Title: Rattus norvegicus Ehd3 (EH domain-containing protein 3)

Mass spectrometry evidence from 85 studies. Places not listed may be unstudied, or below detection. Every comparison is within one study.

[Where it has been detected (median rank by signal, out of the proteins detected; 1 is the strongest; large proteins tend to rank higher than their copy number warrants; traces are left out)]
* glomerulus	no. 34 of 6200 (1 study)
* trigeminal ganglion	no. 240 of 4800 (1 study)
* kidney tubules	no. 270 of 5900 (1 study)
* medial amygdala	no. 360 of 4500 (1 study)
* lung	no. 520 of 5100 (3 studies, 110 to 1500)
* neocortex	no. 430 of 3300 (1 study)
* frontal cortex	no. 600 of 5800 (2 studies, 260 to 950)
* hippocampus	no. 530 of 4200 (10 studies, middle half 340 to 700)
* blood	no. 320 of 1400 (1 study)
* submandibular gland	no. 610 of 4700 (1 study)
* visual cortex	no. 410 of 1900 (1 study)
* medial prefrontal cortex	no. 640 of 4500 (1 study)
* spleen	no. 500 of 2600 (1 study)
* heart	no. 730 of 4400 (7 studies, 450 to 3200)
* liver	no. 660 of 3300 (13 studies, middle half 580 to 1200)
* cerebellar white matter	no. 820 of 4900 (1 study)
* brain	no. 680 of 2800 (7 studies, 460 to 1300)
* nucleus accumbens	no. 1000 of 5900 (2 studies, 680 to 1300)
* cultured neuronal cells	no. 1100 of 6300 (1 study)
* spinal cord	no. 1000 of 5500 (4 studies, 740 to 1200)
* heart ventricle	no. 680 of 2100 (1 study)
* C6 cells	no. 540 of 1300 (1 study)
* prostate	no. 920 of 3900 (1 study)
* cerebral cortex	no. 940 of 3900 (1 study)
* spinal dorsal horn	no. 620 of 1700 (1 study)
* PC12 cells	no. 820 of 2900 (2 studies, 810 to 830)
* lateral septum	no. 950 of 3800 (1 study)
* NR8383 cells	no. 570 of 1200 (1 study)
* NR8383 macrophages	no. 610 of 1300 (1 study)
* cerebellum molecular layer	no. 1200 of 5100 (1 study)
* cerebrospinal fluid	no. 540 of 990 (1 study)
* kidney	no. 930 of 2900 (5 studies, 730 to 2100)
* neurointermediate lobe of pituitary	no. 1800 of 7400 (2 studies, 1700 to 1900)
* testis	no. 1200 of 3000 (4 studies, 890 to 2500)
* RCS cells	no. 1500 of 3400 (1 study)
* bone marrow mesenchymal stromal cells	no. 2300 of 7300 (1 study)
* cortical neurons	no. 2000 of 4700 (1 study)
* skeletal muscle	no. 1500 of 2600 (2 studies, 1000 to 2000)
* oligodendrocyte precursor cells	no. 1900 of 3400 (1 study)
* R28 cells	no. 2200 of 4200 (1 study)
* cardiomyocytes	no. 2200 of 4000 (3 studies, 810 to 2500)
* thymus	no. 2300 of 3800 (1 study)
* right atrium	no. 2900 of 5700 (1 study)
* left atrium	no. 2900 of 5600 (1 study)
* INS-1E cells	no. 4000 of 10000 (1 study)
* heart primordium	no. 3400 of 7200 (1 study)
* primitive heart tube	no. 3600 of 7100 (1 study)
* right ventricle	no. 3200 of 5300 (1 study)
* left ventricle	no. 3200 of 5400 (1 study)
* spermatocytes	no. 3000 of 4300 (1 study)

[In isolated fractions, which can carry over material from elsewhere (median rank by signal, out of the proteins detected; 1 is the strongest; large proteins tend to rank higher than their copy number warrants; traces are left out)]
* frontal cortex, synaptosomes	no. 290 of 6700 (1 study)
* cultured neurons, membranes	no. 190 of 2300 (1 study)
* hippocampus, synaptoneurosomes	no. 240 of 3800 (1 study)
* brain, synaptic vesicles	no. 250 of 3200 (1 study)
* prefrontal cortex, synaptosomes	no. 230 of 1800 (1 study)
* prefrontal cortex, cytosol	no. 290 of 1200 (2 studies, 280 to 300)
* hippocampus, synaptosomes	no. 400 of 2100 (1 study)
* striatum, membranes	no. 550 of 2400 (1 study)

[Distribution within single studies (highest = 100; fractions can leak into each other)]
* brain 100, liver 96, lung 69, spleen 67, down to skeletal muscle 26
* lung 100, kidney 65, skeletal muscle 64, testis 48
* fractions of INS-1E cells: cytoplasm 100, whole 41, membranes 9

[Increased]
* thapsigargin 200 nM (24 h) vs untreated, in rat INS-1E insulinoma cells: 2x (n=2)

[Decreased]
* 3 days of differentiation vs undifferentiated myoblasts, in membrane-enriched fraction of rat L6 myoblast cell line differentiated into myotubes: 1.3x (n=3)
* 7-day myotubes vs undifferentiated myoblasts, in membrane-enriched fraction of rat L6 myoblast cell line differentiated into myotubes: 1.3x (n=3)

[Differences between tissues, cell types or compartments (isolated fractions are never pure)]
* synaptic vesicle fraction vs synaptosome fraction, in Rattus norvegicus brain: 3.1x lower (n=3)
* brain vs liver, in Rattus norvegicus: 1.5x higher (n=3)
* defect callus with scaffold vs contralateral bone, diabetic rats, 21 days, in femoral bone tissue of rats: 1.5x lower (n=4)
* cytoplasm vs total lysate, in Rattus norvegicus INS-1E cells: 1.7x higher (n=3)
* membrane fraction vs total lysate, in Rattus norvegicus INS-1E cells: 5.6x lower (n=3)
* tubules vs glomeruli, after ex vivo perifusion, in Rattus norvegicus: 4.5x lower (n=3)
* testis vs liver, both fresh frozen, in Rattus norvegicus: 1.6x lower (n=4)